# orf19.13682 (Threonine aldolase), Candida albicans

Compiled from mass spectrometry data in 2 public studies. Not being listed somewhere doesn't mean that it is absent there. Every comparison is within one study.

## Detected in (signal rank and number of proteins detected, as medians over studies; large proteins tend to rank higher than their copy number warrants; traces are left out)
* cultured cells  no. 1900 of 3300 (1 study)
* bone marrow-derived macrophages (Mus musculus with Candida albicans)  no. 5200 of 9300 (1 study)

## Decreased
* Candida albicans SC5314 cells; Spider medium vs YNB minimal medium: 3.4-fold (n=4)